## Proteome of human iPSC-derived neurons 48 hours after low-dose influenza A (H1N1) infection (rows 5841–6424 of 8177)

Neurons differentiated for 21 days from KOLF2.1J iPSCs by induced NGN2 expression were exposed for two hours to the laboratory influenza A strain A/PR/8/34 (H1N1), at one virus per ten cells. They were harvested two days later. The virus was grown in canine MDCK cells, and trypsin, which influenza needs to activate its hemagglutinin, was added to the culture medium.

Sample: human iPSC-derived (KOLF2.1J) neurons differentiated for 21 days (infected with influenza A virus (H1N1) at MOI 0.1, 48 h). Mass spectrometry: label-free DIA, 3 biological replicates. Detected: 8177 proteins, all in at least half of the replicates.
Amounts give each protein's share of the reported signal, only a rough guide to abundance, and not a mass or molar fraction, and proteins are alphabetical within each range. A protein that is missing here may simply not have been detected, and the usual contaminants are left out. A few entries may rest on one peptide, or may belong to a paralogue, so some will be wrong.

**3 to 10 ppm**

| gene name | accession |
| --- | --- |
| AATF | Q9NY61 |
| ABCC5 | O15440 |
| ABHD4 | Q8TB40 |
| ACACB | O00763 |
| ACAD10 | Q6JQN1 |
| ACHE | P22303 |
| ACTR6 | Q9GZN1 |
| ADCK5 | Q3MIX3 |
| ADCY2 | Q08462 |
| ADCY5 | O95622 |
| ADCY7 | P51828 |
| AKAP13 | Q12802 |
| ALG10B/ALG10 | Q5I7T1 |
| ALG12 | Q9BV10 |
| ALPL | P05186 |
| AMACR | Q9UHK6 |
| ANGEL2 | Q5VTE6 |
| ANKRD46 | Q86W74 |
| APTX | Q7Z2E3 |
| AQP11 | Q8NBQ7 |
| ARHGEF1 | Q92888 |
| ARHGEF16 | Q5VV41 |
| ARL6IP6 | Q8N6S5 |
| ASB1 | Q9Y576 |
| ASB3 | Q9Y575 |
| ASB6 | Q9NWX5 |
| ASIC4 | Q96FT7 |
| ASPHD1 | Q5U4P2 |
| ATF7IP | Q6VMQ6 |
| ATM | Q13315 |
| ATP5IF1 | Q9UII2 |
| ATP6V0A2 | Q9Y487 |
| ATP6V1E2 | Q96A05 |
| B3GLCT | Q6Y288 |
| B4GALT7 | Q9UBV7 |
| BACH1 | O14867 |
| BAZ2A | Q9UIF9 |
| BAZ2B | Q9UIF8 |
| BBS1 | Q8NFJ9 |
| BBS2 | Q9BXC9 |
| BCAS2 | O75934 |
| BECN1 | Q14457 |
| BID | P55957 |
| BIVM | Q86UB2 |
| BRI3 | O95415 |
| BRINP1 | O60477 |
| BRPF1 | P55201 |
| BUD13 | Q9BRD0 |
| C15orf40 | Q8WUR7 |
| C3orf38 | Q5JPI3 |
| CA2 | P00918 |
| CABLES2 | Q9BTV7 |
| CACNA1H | O95180 |
| CACNG8 | Q8WXS5 |
| CAPN15 | O75808 |
| CASKIN2 | Q8WXE0 |
| CBX4 | O00257 |
| CC2D1B | Q5T0F9 |
| CCDC106 | Q9BWC9 |
| CCDC12 | Q8WUD4 |
| CCDC174 | Q6PII3 |
| CCDC86 | Q9H6F5 |
| CCNH | P51946 |
| CCNL1 | Q9UK58 |
| CCSER1 | Q9C0I3 |
| CD99L2 | Q8TCZ2 |
| CDC37L1 | Q7L3B6 |
| CDH11 | P55287 |
| CDH6 | P55285 |
| CDH7 | Q9ULB5 |
| CDIP1 | Q9H305 |
| CDK4 | P11802 |
| CECR2 | Q9BXF3 |
| CELSR2 | Q9HCU4 |
| CEP152 | O94986 |
| CES2 | O00748 |
| CFAP36 | Q96G28 |
| CHCHD2P9/CHCHD2 | Q5T1J5 |
| CHCHD7 | Q9BUK0 |
| CHD1 | O14646 |
| CHD1L | Q86WJ1 |
| CHD9 | Q3L8U1 |
| CHGB | P05060 |
| CHMP4A | Q9BY43 |
| CHRNB4 | P30926 |
| CHST11 | Q9NPF2 |
| CHST15 | Q7LFX5 |
| CHSY1 | Q86X52 |
| CKAP2 | Q8WWK9 |
| CLK1 | P49759 |
| CLN8 | Q9UBY8 |
| COL18A1 | P39060 |
| COQ8B | Q96D53 |
| COX6A1 | P12074 |
| CPQ | Q9Y646 |
| CRLF3 | Q8IUI8 |
| CROT | Q9UKG9 |
| CRPPA | A4D126 |
| CSDC2 | Q9Y534 |
| CSRP2 | Q16527 |
| CTDSPL2 | Q05D32 |
| CTSF | Q9UBX1 |
| CUTC | Q9NTM9 |
| CXXC5 | Q7LFL8 |
| CYB5D2 | Q8WUJ1 |
| CYP7B1 | O75881 |
| DAGLA | Q9Y4D2 |
| DBNDD1 | Q9H9R9 |
| DCAF11 | Q8TEB1 |
| DDR1 | Q08345 |
| DDX10 | Q13206 |
| DDX25 | Q9UHL0 |
| DDX51 | Q8N8A6 |
| DENND5B | Q6ZUT9 |
| DFFB | O76075 |
| DGCR8 | Q8WYQ5 |
| DHRSX | Q8N5I4 |
| DHX32 | Q7L7V1 |
| DHX34 | Q14147 |
| DHX37 | Q8IY37 |
| DHX8 | Q14562 |
| DIMT1 | Q9UNQ2 |
| DNAAF10 | Q96MX6 |
| DNAAF9 | Q5TEA3 |
| DNMBP | Q6XZF7 |
| DOHH | Q9BU89 |
| DPY19L1 | Q2PZI1 |
| DRAXIN | Q8NBI3 |
| DSP | P15924 |
| DTNB | O60941 |
| DUS1L | Q6P1R4 |
| DUS3L | Q96G46 |
| DUSP11 | O75319 |
| ECD | O95905 |
| EEF1AKMT2 | Q5JPI9 |
| ELOF1 | P60002 |
| EMSY | Q7Z589 |
| ENTPD4 | Q9Y227 |
| EPAS1 | Q99814 |
| EPB41L4A | Q9HCS5 |
| EPC1 | Q9H2F5 |
| EPDR1 | Q9UM22 |
| EPS15 | P42566 |
| ESRRG | P62508 |
| EXT1 | Q16394 |
| EYA3 | Q99504 |
| F11R | Q9Y624 |
| F2R | P25116 |
| FADD | Q13158 |
| FADS3 | Q9Y5Q0 |
| FAM120C | Q9NX05 |
| FAM13B | Q9NYF5 |
| FAM151B | Q6UXP7 |
| FAM221A | A4D161 |
| FAM234B | A2RU67 |
| FAM76B | Q5HYJ3 |
| FANCI | Q9NVI1 |
| FBXO4 | Q9UKT5 |
| FBXO6 | Q9NRD1 |
| FBXW8 | Q8N3Y1 |
| FCHO2 | Q0JRZ9 |
| FCSK | Q8N0W3 |
| FGFBP3 | Q8TAT2 |
| FHOD3 | Q2V2M9 |
| FRMPD4 | Q14CM0 |
| FSAF1 | Q8NDD1 |
| FXN | Q16595 |
| GABPA | Q06546 |
| GALNT17 | Q6IS24 |
| GATAD1 | Q8WUU5 |
| GDF6 | Q6KF10 |
| GHDC | Q8N2G8 |
| GK2 | Q14410 |
| GLT8D1 | Q68CQ7 |
| GOLGA1 | Q92805 |
| GORASP1 | Q9BQQ3 |
| GPATCH11 | Q8N954 |
| GPATCH8 | Q9UKJ3 |
| GPC4 | O75487 |
| GPN2 | Q9H9Y4 |
| GPN3 | Q9UHW5 |
| GRB10 | Q13322 |
| GREB1L | Q9C091 |
| GRM7 | Q14831 |
| GTF2A1 | P52655 |
| GTF2H1 | P32780 |
| GTF2H2/GTF2H2C | Q13888 |
| GTF2H3 | Q13889 |
| GTF2H4 | Q92759 |
| H6PD | O95479 |
| HCN2 | Q9UL51 |
| HDAC11 | Q96DB2 |
| HELLS | Q9NRZ9 |
| HELZ | P42694 |
| HEMK2 | Q9Y5N5 |
| HMGCLL1 | Q8TB92 |
| HNF1B/HNF1A/HMBOX1 | P35680 |
| HS3ST2 | Q9Y278 |
| HS3ST3A1/HS3ST3B1/HS3ST6 | Q9Y663 |
| HSD11B1L | Q7Z5J1 |
| HSD17B2 | P37059 |
| HUS1 | O60921 |
| HYI | Q5T013 |
| IDUA | P35475 |
| IFRD1 | O00458 |
| IFT81 | Q8WYA0 |
| IGSF9B | Q9UPX0 |
| INPP5E | Q9NRR6 |
| INTS10 | Q9NVR2 |
| INTS14 | Q96SY0 |
| INTS15 | Q96N11 |
| IQSEC3 | Q9UPP2 |
| ITGAV | P06756 |
| ITPRIP | Q8IWB1 |
| JUND | P17535 |
| KAT2A | Q92830 |
| KAT8 | Q9H7Z6 |
| KBTBD4 | Q9NVX7 |
| KCNA6 | P17658 |
| KCNB1 | Q14721 |
| KCTD1 | Q719H9 |
| KCTD2 | Q14681 |
| KCTD5 | Q9NXV2 |
| KDM2B | Q8NHM5 |
| KDM5A | P29375 |
| KDM8 | Q8N371 |
| KHNYN | O15037 |
| KIAA0319L | Q8IZA0 |
| KIAA1549L | Q6ZVL6 |
| KIAA2013 | Q8IYS2 |
| KIN | O60870 |
| KLHDC4 | Q8TBB5 |
| KLHL12 | Q53G59 |
| KLHL18 | O94889 |
| KMT5C | Q86Y97 |
| KPTN | Q9Y664 |
| KRIT1 | O00522 |
| LAMTOR4 | Q0VGL1 |
| LCORL | Q8N3X6 |
| LDAF1 | Q96B96 |
| LEO1 | Q8WVC0 |
| LGI1 | O95970 |
| LIMCH1 | Q9UPQ0 |
| LIPT2 | A6NK58 |
| LLPH | Q9BRT6 |
| LPAR2 | Q9HBW0 |
| LPIN1 | Q14693 |
| LRFN4 | Q6PJG9 |
| LRFN5 | Q96NI6 |
| LRIG2 | O94898 |
| LRRC24 | Q50LG9 |
| LRRC28 | Q86X40 |
| LRRC4C | Q9HCJ2 |
| LSM10 | Q969L4 |
| LUZP1 | Q86V48 |
| LZTFL1 | Q9NQ48 |
| MALSU1 | Q96EH3 |
| MAN2A2 | P49641 |
| MAOB | P27338 |
| MAP2K3 | P46734 |
| MAP2K5 | Q13163 |
| MAP3K3 | Q99759 |
| MAPK4 | P31152 |
| MAPKAP1 | Q9BPZ7 |
| MARCHF11 | A6NNE9 |
| MATCAP1 | Q68EN5 |
| MBTD1 | Q05BQ5 |
| MCUR1 | Q96AQ8 |
| MED6 | O75586 |
| MELK | Q14680 |
| METTL15 | A6NJ78 |
| MFHAS1 | Q9Y4C4 |
| MFSD6 | Q6ZSS7 |
| MIA2/CTAGE1 | Q96PC5 |
| MIB1 | Q86YT6 |
| MIB2 | Q96AX9 |
| MINDY2 | Q8NBR6 |
| MKRN1 | Q9UHC7 |
| MMP2 | P08253 |
| MOB3B | Q86TA1 |
| MPND | Q8N594 |
| MRNIP | Q6NTE8 |
| MRPL50 | Q8N5N7 |
| MRPS18C | Q9Y3D5 |
| MSL1 | Q68DK7 |
| MTNAP1 | Q9BSJ5 |
| MTO1 | Q9Y2Z2 |
| MTSS1 | O43312 |
| MVP | Q14764 |
| NADK | O95544 |
| NANOS1 | Q8WY41 |
| NANP | Q8TBE9 |
| NAPEPLD | Q6IQ20 |
| NCAPG | Q9BPX3 |
| NCOR1 | O75376 |
| NDUFA3 | O95167 |
| NECAB1 | Q8N987 |
| NEK3 | P51956 |
| NELL1 | Q92832 |
| NELL2 | Q99435 |
| NETO2 | Q8NC67 |
| NEURL4 | Q96JN8 |
| NFATC2IP | Q8NCF5 |
| NFX1 | Q12986 |
| NICN1 | Q9BSH3 |
| NKAP | Q8N5F7 |
| NMRK1 | Q9NWW6 |
| NOA1 | Q8NC60 |
| NOB1 | Q9ULX3 |
| NOP14 | P78316 |
| NPRL3 | Q12980 |
| NPTX1 | Q15818 |
| NPTX2 | P47972 |
| NR2C2 | P49116 |
| NRDE2 | Q9H7Z3 |
| NRG1 | Q02297 |
| NRN1 | Q9NPD7 |
| NSMCE3 | Q96MG7 |
| NSUN6 | Q8TEA1 |
| NUB1 | Q9Y5A7 |
| NUDT12 | Q9BQG2 |
| NUDT8 | Q8WV74 |
| NXPH2/NXPH1 | O95156 |
| NYAP2 | Q9P242 |
| ORC2 | Q13416 |
| OTUD7B | Q6GQQ9 |
| PALS1 | Q8N3R9 |
| PAN2 | Q504Q3 |
| PAN3 | Q58A45 |
| PAQR3 | Q6TCH7 |
| PARP2 | Q9UGN5 |
| PCBD1 | P61457 |
| PCDH17 | O14917 |
| PCDH8 | O95206 |
| PCDH9 | Q9HC56 |
| PCDHB15 | Q9Y5E8 |
| PCDHGC4 | Q9Y5F7 |
| PCMTD1 | Q96MG8 |
| PCMTD2 | Q9NV79 |
| PDE1C | Q14123 |
| PDK2 | Q15119 |
| PEMT | Q9UBM1 |
| PEX13 | Q92968 |
| PEX6 | Q13608 |
| PGGT1B | P53609 |
| PGK2 | P07205 |
| PGPEP1 | Q9NXJ5 |
| PHAX | Q9H814 |
| PHF3 | Q92576 |
| PIAS3/PIAS2 | Q9Y6X2 |
| PIGA | P37287 |
| PIGG | Q5H8A4 |
| PIGQ | Q9BRB3 |
| PIP5K1A | Q99755 |
| PIP5KL1 | Q5T9C9 |
| PJA2 | O43164 |
| PLA2G6 | O60733 |
| PLPP1 | O14494 |
| PLPPR2 | Q96GM1 |
| PLXNC1 | O60486 |
| PMS1 | P54277 |
| PMS2 | P54278 |
| POLR3B | Q9NW08 |
| POLR3C | Q9BUI4 |
| POLR3D | P05423 |
| POLR3E | Q9NVU0 |
| POM121B/POM121C/POM121 | A6NF01 |
| POU2F1 | P14859 |
| POU4F1 | Q01851 |
| POU6F2 | P78424 |
| PPAN | Q9NQ55 |
| PPIL2 | Q13356 |
| PPP1R11 | O60927 |
| PPP1R12C | Q9BZL4 |
| PPP1R14A | Q96A00 |
| PPP1R37 | O75864 |
| PPP2R2B | Q00005 |
| PPP4R4 | Q6NUP7 |
| PRIM2 | P49643 |
| PRKCQ | Q04759 |
| PRKCZ | Q05513 |
| PRKG2 | Q13237 |
| PRMT3 | O60678 |
| PRMT7 | Q9NVM4 |
| PRPF18 | Q99633 |
| PRSS23 | O95084 |
| PTPRR | Q15256 |
| PWWP2A | Q96N64 |
| PXDN | Q92626 |
| PXMP2 | Q9NR77 |
| R3HDM2 | Q9Y2K5 |
| RAB28 | P51157 |
| RAB36 | O95755 |
| RAB40B/RAB40C | Q12829 |
| RAD54L2 | Q9Y4B4 |
| RAD9A | Q99638 |
| RADIL | Q96JH8 |
| RALGDS | Q12967 |
| RAMAC | Q9BTL3 |
| RASSF5 | Q8WWW0 |
| RB1 | P06400 |
| RBM19 | Q9Y4C8 |
| RBM20 | Q5T481 |
| RBPJL/RBPJ | Q9UBG7 |
| RC3H2 | Q9HBD1 |
| REPIN1 | Q9BWE0 |
| RETREG1 | Q9H6L5 |
| RGP1 | Q92546 |
| RGS7BP | Q6MZT1 |
| RIMKLB | Q9ULI2 |
| RING1 | Q06587 |
| RIOX1 | Q9H6W3 |
| RNASEH2A | O75792 |
| RNASEH2C | Q8TDP1 |
| RNASEL | Q05823 |
| RNF14 | Q9UBS8 |
| RNF149 | Q8NC42 |
| ROCK1 | Q13464 |
| RP9 | Q8TA86 |
| RPL26L1 | Q9UNX3 |
| RPP25L | Q8N5L8 |
| RPS19BP1 | Q86WX3 |
| RPS6KA5/RPS6KA4 | O75582 |
| RRAGB | Q5VZM2 |
| RRP7A | Q9Y3A4 |
| RSL24D1 | Q9UHA3 |
| RTF2 | Q9BY42 |
| RTN2 | O75298 |
| RXRB | P28702 |
| SAC3D1 | A6NKF1 |
| SAMD1 | Q6SPF0 |
| SCN7A | Q01118 |
| SEC24D | O94855 |
| SELENOO | Q9BVL4 |
| SEMA3E | O15041 |
| SENP7 | Q9BQF6 |
| SEPSECS | Q9HD40 |
| SEPTIN10 | Q9P0V9 |
| SERGEF | Q9UGK8 |
| SETD7 | Q8WTS6 |
| SETD9 | Q8NE22 |
| SGSH | P51688 |
| SGSM1 | Q2NKQ1 |
| SHFL | Q9NUL5 |
| SHROOM3/SHROOM2/SHROOM4 | Q8TF72 |
| SIRT6 | Q8N6T7 |
| SLC11A2 | P49281 |
| SLC22A15 | Q8IZD6 |
| SLC25A19 | Q9HC21 |
| SLC25A21 | Q9BQT8 |
| SLC25A32 | Q9H2D1 |
| SLC27A3 | Q5K4L6 |
| SLC2A13 | Q96QE2 |
| SLC2A6 | Q9UGQ3 |
| SLC37A4 | O43826 |
| SLC39A11 | Q8N1S5 |
| SLC39A3 | Q9BRY0 |
| SLC6A15 | Q9H2J7 |
| SLC8A3 | P57103 |
| SLC9B2 | Q86UD5 |
| SLCO3A1 | Q9UIG8 |
| SLITRK1 | Q96PX8 |
| SLITRK4 | Q8IW52 |
| SMC4 | Q9NTJ3 |
| SMG7 | Q92540 |
| SMYD2 | Q9NRG4 |
| SNIP1 | Q8TAD8 |
| SNX8 | Q9Y5X2 |
| SOAT1 | P35610 |
| SPATA2L | Q8IUW3 |
| SPATA33 | Q96N06 |
| SPEN | Q96T58 |
| SPG11 | Q96JI7 |
| SPIN2B/SPIN2A | Q9BPZ2 |
| SRSF8 | Q9BRL6 |
| STAT2 | P52630 |
| STK33 | Q9BYT3 |
| STRADA | Q7RTN6 |
| STX2 | P32856 |
| SUDS3 | Q9H7L9 |
| SUFU | Q9UMX1 |
| SVIL | O95425 |
| SVIP | Q8NHG7 |
| SWAP70 | Q9UH65 |
| SYAP1 | Q96A49 |
| SYBU | Q9NX95 |
| SYF2 | O95926 |
| SYPL1 | Q16563 |
| SYS1 | Q8N2H4 |
| TAB2 | Q9NYJ8 |
| TACC1 | O75410 |
| TAF9/TAF9B | Q16594 |
| TAX1BP1 | Q86VP1 |
| TBC1D16 | Q8TBP0 |
| TBC1D19 | Q8N5T2 |
| TCEAL4 | Q96EI5 |
| TEFM | Q96QE5 |
| TENT4B | Q8NDF8 |
| TFB2M | Q9H5Q4 |
| THADA | Q6YHU6 |
| THAP12 | O43422 |
| THG1L | Q9NWX6 |
| TIMM9 | Q9Y5J7 |
| TJP2 | Q9UDY2 |
| TLK1/TLK2 | Q9UKI8 |
| TM9SF1 | O15321 |
| TMEM115 | Q12893 |
| TMEM120B | A0PK00 |
| TMEM151B | Q8IW70 |
| TMEM161B | Q8NDZ6 |
| TMEM165 | Q9HC07 |
| TMEM186 | Q96B77 |
| TMEM209 | Q96SK2 |
| TMEM38A | Q9H6F2 |
| TMEM50A | O95807 |
| TMEM63C | Q9P1W3 |
| TNFRSF21 | O75509 |
| TNRC6B | Q9UPQ9 |
| TOE1 | Q96GM8 |
| TOMM7 | Q9P0U1 |
| TOPBP1 | Q92547 |
| TOR1B | O14657 |
| TPBG | Q13641 |
| TRAK1 | Q9UPV9 |
| TRIM13 | O60858 |
| TRMT61B | Q9BVS5 |
| TRMU | O75648 |
| TRPC4/TRPC5 | Q9UBN4 |
| TRPM3 | Q9HCF6 |
| TRPM4 | Q8TD43 |
| TSPYL1 | Q9H0U9 |
| TSPYL5 | Q86VY4 |
| TTC33 | Q6PID6 |
| TTC38 | Q5R3I4 |
| TUBA8 | Q9NY65 |
| TWNK | Q96RR1 |
| UAP1L1 | Q3KQV9 |
| UBAP2 | Q5T6F2 |
| UBE2F | Q969M7 |
| UBE2G2 | P60604 |
| UBE2J2 | Q8N2K1 |
| UBL7 | Q96S82 |
| UHRF1 | Q96T88 |
| ULK2 | Q8IYT8 |
| UNC5D | Q6UXZ4 |
| UNK | Q9C0B0 |
| UQCR11 | O14957 |
| URB1 | O60287 |
| USB1 | Q9BQ65 |
| USP25 | Q9UHP3 |
| UXT | Q9UBK9 |
| VMA22 | Q96NT0 |
| VPS13D | Q5THJ4 |
| VPS37D | Q86XT2 |
| VWA8 | A3KMH1 |
| WAC | Q9BTA9 |
| WASHC2C | Q9Y4E1 |
| WDFY2 | Q96P53 |
| WDHD1 | O75717 |
| WDR35 | Q9P2L0 |
| WDR59 | Q6PJI9 |
| WDR73 | Q6P4I2 |
| WDTC1 | Q8N5D0 |
| WSB2 | Q9NYS7 |
| WWOX | Q9NZC7 |
| XRCC4 | Q13426 |
| ZBTB10 | Q96DT7 |
| ZC3H12C | Q9C0D7 |
| ZDHHC13 | Q8IUH4 |
| ZDHHC21 | Q8IVQ6 |
| ZDHHC6 | Q9H6R6 |
| ZFYVE16 | Q7Z3T8 |
| ZGPAT | Q8N5A5 |
| ZKSCAN1 | P17029 |
| ZMYND11 | Q15326 |
| ZNF136/ZNF433/ZNF778/… | P52737 |
| ZNF24 | P17028 |
| ZNF281 | Q9Y2X9 |
| ZNF324/ZNF324B | O75467 |
| ZNF358 | Q9NW07 |
| ZNF609 | O15014 |
| ZNF687 | Q8N1G0 |
| ZNF791 | Q3KP31 |
| ZNF800 | Q2TB10 |